# Chaetomium thermophilum CTHT_0069780, Pyrroline-5-carboxylate reductase [G0SHE9]

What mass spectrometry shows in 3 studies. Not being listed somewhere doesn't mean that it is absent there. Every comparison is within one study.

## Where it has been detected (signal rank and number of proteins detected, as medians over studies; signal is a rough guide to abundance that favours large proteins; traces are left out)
cultured cells — #1000 of 5000 (1 study)
mycelium — #2100 of 3700 (1 study)

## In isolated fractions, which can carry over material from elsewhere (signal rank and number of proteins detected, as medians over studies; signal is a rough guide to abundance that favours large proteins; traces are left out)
cultured cells, high-molecular-weight SEC fractions — #370 of 3000 (1 study)